# Oryctolagus cuniculus NSF, Vesicle-fusing ATPase [G1T845]

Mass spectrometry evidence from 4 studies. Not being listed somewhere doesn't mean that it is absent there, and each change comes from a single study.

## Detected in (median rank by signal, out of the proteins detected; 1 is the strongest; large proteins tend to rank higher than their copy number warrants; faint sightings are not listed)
  heart left ventricle: no. 480 of 4300 (1 study)
  liver: no. 620 of 1100 (1 study)
  liver (Oryctolagus cuniculus with Rabbit haemorrhagic disease virus): no. 740 of 1200 (1 study)

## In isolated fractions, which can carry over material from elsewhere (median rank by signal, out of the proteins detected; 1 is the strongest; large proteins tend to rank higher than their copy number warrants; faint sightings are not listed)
  brain, extracellular vesicles: no. 130 of 1600 (1 study)

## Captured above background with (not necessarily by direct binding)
  Oxa1 presequence-DHFR pull-down vs DHFR alone, in anti-DHFR immunoprecipitates from rabbit reticulocyte lysate containing in vitro synthesized DHFR: quantified only in Oxa1-DHFR (n=3)